# CLEC18B – C-type lectin domain family 18 member B, Homo sapiens

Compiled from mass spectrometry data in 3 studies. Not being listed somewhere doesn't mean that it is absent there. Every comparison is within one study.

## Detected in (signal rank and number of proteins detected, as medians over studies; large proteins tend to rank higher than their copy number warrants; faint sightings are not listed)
• kidney organoids  no. 1000 of 3500 (1 study)
• kidney cortex  no. 3200 of 6200 (1 study)

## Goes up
• human ReNcell neural stem cells differentiated into neurons; day 18 vs day 0 of neuronal induction, 2D culture: 1.5x (n=2)
• human ReNcell neural stem cells differentiated into neurons; day 3 vs day 0 of neuronal induction, 3D culture: 2x (n=2)
• human ReNcell neural stem cells differentiated into neurons; day 8 vs day 0 of neuronal induction, 3D culture: 2.8x (n=2)
• human ReNcell neural stem cells differentiated into neurons; day 18 vs day 0 of neuronal induction, 3D culture: 4.2x (n=2)